## TG 18:1_24:1_18:2

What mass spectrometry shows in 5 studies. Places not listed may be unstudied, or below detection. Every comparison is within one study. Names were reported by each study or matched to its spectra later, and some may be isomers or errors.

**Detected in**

HCT116 spheroids (Homo sapiens); 1 study
MIA PaCa-2 cells (Homo sapiens); 1 study
PANC-1 cells (Homo sapiens); 1 study
adrenal gland (Mus musculus); 1 study
brown adipose tissue (Mus musculus); 1 study
ear skin (Mus musculus); 1 study
kidney (Mus musculus); 1 study
liver (Mus musculus); 1 study
skeletal muscle (Mus musculus); 1 study
small intestine (Mus musculus); 1 study
testis (Mus musculus); 1 study
white adipose tissue (Mus musculus); 1 study
blood serum (Mus musculus); 1 study
adipose tissue (Mus musculus); 1 study

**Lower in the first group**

high-fat diet vs chow diet, both with plain water [serum of adult male C57BL/6 mice]: 2.8x (n=11)
Fads2 knockout vs wild type [liver of 8-10 week old male C57BL/6J mice]: 2.1x (n=3)